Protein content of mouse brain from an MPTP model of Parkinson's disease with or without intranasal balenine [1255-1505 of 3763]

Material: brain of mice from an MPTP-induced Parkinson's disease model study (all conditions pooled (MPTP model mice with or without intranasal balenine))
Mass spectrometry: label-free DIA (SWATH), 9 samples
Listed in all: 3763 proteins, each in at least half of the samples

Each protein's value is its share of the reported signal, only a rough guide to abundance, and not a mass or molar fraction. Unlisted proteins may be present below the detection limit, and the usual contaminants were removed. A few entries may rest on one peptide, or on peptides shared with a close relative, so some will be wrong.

rank,gene,accession,abundance (%),seen_in
1255,Bckdha,P50136,0.012,9/9
1256,Ppp1r2,Q9DCL8,0.012,9/9
1257,Ppp2ca,P63330,0.012,9/9
1258,Pmm1,O35621,0.012,9/9
1259,Me2,Q99KE1,0.012,9/9
1260,Atxn2l,Q7TQH0,0.012,9/9
1261,Psme1,P97371,0.011,9/9
1262,Nrgn,P60761,0.011,9/9
1263,Map7d2,A2AG50,0.011,9/9
1264,Rpl32,P62911,0.011,9/9
1265,Lypla1,P97823,0.011,9/9
1266,Scrn3,Q3TMH2,0.011,9/9
1267,Aip,O08915,0.011,9/9
1268,Apeh,Q8R146,0.011,9/9
1269,Abhd11,Q8K4F5,0.011,9/9
1270,H1-2/H1-3,P15864,0.011,9/9
1271,Camk2n1/Camk2n2,Q6QWF9,0.011,9/9
1272,Macrod1,Q922B1,0.011,9/9
1273,Srrm2,Q8BTI8,0.011,9/9
1274,Hnrnpa1,P49312,0.011,9/9
1275,Echdc1,Q9D9V3,0.011,9/9
1276,Slk,O54988,0.011,9/9
1277,Pde1b,Q01065,0.011,9/9
1278,Snx15,Q91WE1,0.011,9/9
1279,Msn,P26041,0.011,9/9
1280,Hcn1,O88704,0.011,9/9
1281,Mt2,P02798,0.011,9/9
1282,Marcksl1,P28667,0.011,9/9
1283,Ttc1,Q91Z38,0.011,9/9
1284,Btbd8,D3YUB6,0.011,9/9
1285,Cops2,P61202,0.011,9/9
1286,Dlg3,P70175,0.011,9/9
1287,Cmpk2,Q3U5Q7,0.011,9/9
1288,Irgq,Q8VIM9,0.011,9/9
1289,Nfs1,Q9Z1J3,0.011,9/9
1290,Habp4,Q9JKS5,0.011,9/9
1291,Tmem263,Q9DAM7,0.011,9/9
1292,Slc8a2,Q8K596,0.011,9/9
1293,Ube2l3,P68037,0.011,9/9
1294,Impdh2,P24547,0.011,9/9
1295,Slc1a3/Slc1a6,P56564,0.011,9/9
1296,Mtch1,Q791T5,0.011,9/9
1297,Psph,Q99LS3,0.011,9/9
1298,Lrrc59,Q922Q8,0.011,9/9
1299,Kbtbd11,Q8BNW9,0.011,9/9
1300,Sptbn1,Q62261,0.011,9/9
1301,Lin7b,O88951,0.011,9/9
1302,Trmt112,Q9DCG9,0.011,9/9
1303,Cd99l2,Q8BIF0,0.011,9/9
1304,Fasn,P19096,0.011,9/9
1305,Mpc1,P63030,0.011,9/9
1306,Cnbp,P53996,0.011,9/9
1307,Trh,Q62361,0.011,9/9
1308,Lsm7,Q9CQQ8,0.011,9/9
1309,Sh3glb1,Q9JK48,0.011,9/9
1310,Pitpnm1,O35954,0.011,9/9
1311,Mt1,P02802,0.011,9/9
1312,Atp5mk,Q78IK2,0.011,9/9
1313,Mesd,Q9ERE7,0.011,9/9
1314,Cops5,O35864,0.011,9/9
1315,Dpp6,Q9Z218,0.011,9/9
1316,Myef2,Q8C854,0.011,9/9
1317,Psip1,Q99JF8,0.011,9/9
1318,Lgi1,Q9JIA1,0.011,9/9
1319,Nit1,Q8VDK1,0.011,9/9
1320,Fxr2,Q9WVR4,0.011,9/9
1321,Acaa1b/Acaa1a,Q8VCH0,0.011,9/9
1322,Sfxn1,Q99JR1,0.011,9/9
1323,Nck2,O55033,0.011,9/9
1324,C1qc,Q02105,0.011,9/9
1325,Cacnb1/Cacnb4,Q8R3Z5,0.011,9/9
1326,Eif1a/Eif1ax,Q60872,0.011,9/9
1327,Zyx,Q62523,0.011,9/9
1328,Clasp2,Q8BRT1,0.011,9/9
1329,Pcnp,Q6P8I4,0.011,9/9
1330,Bcl7b/Bcl7a/Bcl7c,Q921K9,0.011,9/9
1331,Chmp2b,Q8BJF9,0.011,9/9
1332,Sarnp,Q9D1J3,0.011,9/9
1333,Gna11,P21278,0.011,9/9
1334,Cpne8/Cpne5,Q9DC53,0.011,9/9
1335,Matr3,Q8K310,0.011,9/9
1336,Coro7,Q9D2V7,0.011,9/9
1337,Isca1,Q9D924,0.011,9/9
1338,Slc7a5,Q9Z127,0.011,9/9
1339,Acy1,Q99JW2,0.011,9/9
1340,Caprin1,Q60865,0.011,9/9
1341,Dync1li2,Q6PDL0,0.011,9/9
1342,Srsf7,Q8BL97,0.011,9/9
1343,Dars1,Q922B2,0.011,9/9
1344,Ank3,G5E8K5,0.011,9/9
1345,Slc6a6,O35316,0.011,9/9
1346,Stx1a,O35526,0.011,9/9
1347,Shisa7,Q8C3Q5,0.011,9/9
1348,Rapgef2,Q8CHG7,0.011,9/9
1349,Rpl10a,P53026,0.011,9/9
1350,Nckipsd,Q9ESJ4,0.011,9/9
1351,Hsd17b4,P51660,0.011,9/9
1352,Rbfox3,Q8BIF2,0.011,9/9
1353,Rps23,P62267,0.011,9/9
1354,Spag9/Mapk8ip3,Q58A65,0.011,9/9
1355,Wars1,P32921,0.011,9/9
1356,Necab2,Q91ZP9,0.011,9/9
1357,Atpaf1,Q811I0,0.011,9/9
1358,Ppp1r12a,Q9DBR7,0.011,9/9
1359,Ddah2,Q99LD8,0.011,9/9
1360,Elavl4/Elavl2/Elavl3,Q61701,0.011,9/9
1361,Blvra,Q9CY64,0.011,9/9
1362,Clstn1,Q9EPL2,0.011,9/9
1363,Fgf12,P61329,0.01,9/9
1364,Nptx1,Q62443,0.01,9/9
1365,Ube2r2/Cdc34,Q6ZWZ2,0.01,9/9
1366,Ntm,Q99PJ0,0.01,9/9
1367,Strn,O55106,0.01,9/9
1368,Smarce1,O54941,0.01,9/9
1369,Slc25a18,Q9DB41,0.01,9/9
1370,Lrrc47,Q505F5,0.01,9/9
1371,Phpt1,Q9DAK9,0.01,9/9
1372,Ppt1,O88531,0.01,9/9
1373,Camk1d,Q8BW96,0.01,9/9
1374,Snd1,Q78PY7,0.01,9/9
1375,Rap1gap2,Q5SVL6,0.01,9/9
1376,Mccc1,Q99MR8,0.01,9/9
1377,Cetn2,Q9R1K9,0.01,9/9
1378,Vps4a,Q8VEJ9,0.01,9/9
1379,Clip1,Q922J3,0.01,9/9
1380,Adgrl1,Q80TR1,0.01,9/9
1381,Khdrbs1,Q60749,0.01,9/9
1382,Hadh,Q61425,0.01,9/9
1383,Pafah1b3,Q61205,0.01,9/9
1384,Hibch,Q8QZS1,0.01,9/9
1385,Cops6,O88545,0.01,9/9
1386,Mtdh,Q80WJ7,0.01,9/9
1387,Tprg1l,Q9DBS2,0.01,9/9
1388,Ubl4a,P21126,0.01,9/9
1389,Mbnl1/Mbnl2,Q9JKP5,0.01,9/9
1390,Lrpap1,P55302,0.01,9/9
1391,Nras,P08556,0.01,9/9
1392,Stx12,Q9ER00,0.01,9/9
1393,C2cd2l,Q80X80,0.01,9/9
1394,Rock2,P70336,0.01,9/9
1395,Arhgap44,Q5SSM3,0.01,9/9
1396,Sec13,Q9D1M0,0.01,9/9
1397,Ptges2,Q8BWM0,0.01,9/9
1398,Grcc10,O35127,0.01,9/9
1399,Htr2a,P35363,0.01,9/9
1400,Ubap2l,Q80X50,0.01,9/9
1401,Ap1g1,P22892,0.01,9/9
1402,Gng12,Q9DAS9,0.01,9/9
1403,Tf,Q921I1,0.01,9/9
1404,Ggct,Q9D7X8,0.01,9/9
1405,Coq7,P97478,0.01,9/9
1406,Eef1g,Q9D8N0,0.01,9/9
1407,Pmpcb,Q9CXT8,0.01,9/9
1408,Pbdc1,Q9D0B6,0.01,9/9
1409,Fis1,Q9CQ92,0.01,9/9
1410,Srr,Q9QZX7,0.01,9/9
1411,Pam,P97467,0.01,9/9
1412,Trim2,Q9ESN6,0.01,9/9
1413,Hmgcs1,Q8JZK9,0.01,9/9
1414,Ssbp1,Q9CYR0,0.01,9/9
1415,Q8VCE4,Q8VCE4,0.01,7/9
1416,Akap7,Q7TN79,0.01,9/9
1417,Ado,Q6PDY2,0.01,9/9
1418,Sar1a,P36536,0.01,9/9
1419,Mpp3,O88910,0.01,9/9
1420,Lsamp,Q8BLK3,0.01,9/9
1421,Hdlbp,Q8VDJ3,0.01,9/9
1422,Pef1,Q8BFY6,0.01,9/9
1423,Adam22,Q9R1V6,0.01,9/9
1424,Gfer,P56213,0.0099,9/9
1425,Gja1,P23242,0.0099,9/9
1426,Rab18,P35293,0.0099,9/9
1427,Adam23,Q9R1V7,0.0099,9/9
1428,Gyg1,Q9R062,0.0099,9/9
1429,Gid8,Q9D7M1,0.0099,9/9
1430,Ptk2b,Q9QVP9,0.0099,9/9
1431,Etfdh,Q921G7,0.0099,9/9
1432,Pgam2,O70250,0.0099,9/9
1433,Gng3,P63216,0.0099,9/9
1434,Stxbp6,Q8R3T5,0.0099,9/9
1435,Cttnbp2,B9EJA2,0.0099,9/9
1436,Grpel1,Q99LP6,0.0098,9/9
1437,Dbt,P53395,0.0098,9/9
1438,Them4,Q3UUI3,0.0098,9/9
1439,Camk4,P08414,0.0098,9/9
1440,Gstz1,Q9WVL0,0.0098,9/9
1441,Plxnb1,Q8CJH3,0.0098,9/9
1442,Scg3,P47867,0.0097,9/9
1443,Nit2,Q9JHW2,0.0097,9/9
1444,Ufd1,P70362,0.0097,9/9
1445,Nck1,Q99M51,0.0097,9/9
1446,Me3,Q8BMF3,0.0097,9/9
1447,Edf1,Q9JMG1,0.0097,9/9
1448,Babam1,Q3UI43,0.0097,9/9
1449,Hnrnph2,P70333,0.0097,9/9
1450,Rab21,P35282,0.0096,9/9
1451,Sra1,Q80VJ2,0.0096,6/9
1452,Eif3f,Q9DCH4,0.0096,9/9
1453,Srm,Q64674,0.0096,9/9
1454,Ctnnd1,P30999,0.0096,9/9
1455,Pycr3,Q9DCC4,0.0096,9/9
1456,Arsb,P50429,0.0096,9/9
1457,Prep,Q9QUR6,0.0096,9/9
1458,Vps28,Q9D1C8,0.0096,9/9
1459,Ndufb7,Q9CR61,0.0095,9/9
1460,Coa3,Q9D2R6,0.0095,9/9
1461,Rbx1,P62878,0.0095,9/9
1462,Gga1,Q8R0H9,0.0095,9/9
1463,Ppp1r14a,Q91VC7,0.0095,9/9
1464,Anp32b,Q9EST5,0.0095,9/9
1465,Hnrnpf,Q9Z2X1,0.0095,9/9
1466,Snx27,Q3UHD6,0.0095,9/9
1467,Pnpo,Q91XF0,0.0095,9/9
1468,Gspt1,Q8R050,0.0095,9/9
1469,Ngef,Q8CHT1,0.0094,9/9
1470,Adrm1,Q9JKV1,0.0094,9/9
1471,Cplx3,Q8R1B5,0.0094,9/9
1472,Astn1,Q61137,0.0094,9/9
1473,Tmx4,Q8C0L0,0.0094,9/9
1474,Adprh,P54923,0.0094,9/9
1475,Cnpy3,Q9DAU1,0.0094,9/9
1476,Rpl38,Q9JJI8,0.0094,9/9
1477,Aimp1,P31230,0.0094,9/9
1478,Txn2,P97493,0.0094,9/9
1479,Gorasp2,Q99JX3,0.0094,9/9
1480,Cyb5b,Q9CQX2,0.0093,9/9
1481,Myg1,Q9JK81,0.0093,9/9
1482,Ranbp3,Q9CT10,0.0093,9/9
1483,Zranb2,Q9R020,0.0093,9/9
1484,Atp6v1c1,Q9Z1G3,0.0093,9/9
1485,Ube2a,Q9Z255,0.0093,9/9
1486,Ppm1e,Q80TL0,0.0093,9/9
1487,Lsm3,P62311,0.0093,9/9
1488,Slc4a4,O88343,0.0093,9/9
1489,Ddx39b,Q9Z1N5,0.0093,9/9
1490,Vcpip1,Q8CDG3,0.0093,9/9
1491,Rpl7,P14148,0.0093,9/9
1492,Prrc2c,Q3TLH4,0.0093,9/9
1493,Stk39,Q9Z1W9,0.0093,9/9
1494,Arhgap1,Q5FWK3,0.0093,9/9
1495,Ptprn2,P80560,0.0092,9/9
1496,Rpl15,Q9CZM2,0.0092,9/9
1497,Gstm7,Q80W21,0.0092,9/9
1498,Gclm,O09172,0.0092,9/9
1499,Ramac,Q9CQY2,0.0092,9/9
1500,Eif2s3x/Eif2s3y,Q9Z0N1,0.0092,9/9
1501,Pdia4,P08003,0.0092,9/9
1502,Cavin1,O54724,0.0092,9/9
1503,Snrpd2,P62317,0.0092,9/9
1504,Gart,Q64737,0.0092,9/9
1505,Sms,P97355,0.0092,9/9